== Chlorocebus sabaeus MRPS22 – Mitochondrial ribosomal protein S22 [A0A0D9RFG6] ==

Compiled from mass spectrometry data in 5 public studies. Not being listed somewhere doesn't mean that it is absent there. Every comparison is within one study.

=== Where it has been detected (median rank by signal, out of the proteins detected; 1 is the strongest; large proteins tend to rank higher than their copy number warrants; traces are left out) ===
- Vero E6 cells (Chlorocebus sabaeus with Severe acute respiratory syndrome coronavirus 2) [rank 1200 of 4300 (4 studies, 500 to 2900)]
- Vero E6 cells [rank 1800 of 5100 (2 studies, 330 to 3200)]
- COS-7 cells [rank 2400 of 7900 (1 study)]